## 26S proteasome non-ATPase regulatory subunit 5 (PSMD5) in Macaca fascicularis [Q5IFJ8]

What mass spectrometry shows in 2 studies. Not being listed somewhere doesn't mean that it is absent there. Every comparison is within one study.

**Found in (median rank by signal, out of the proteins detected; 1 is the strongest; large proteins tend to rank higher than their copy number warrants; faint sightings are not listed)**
  spinal cord	no. 1200 of 5200 (1 study)
  sperm	no. 760 of 1500 (1 study)
  cerebral cortex	no. 2000 of 5300 (1 study)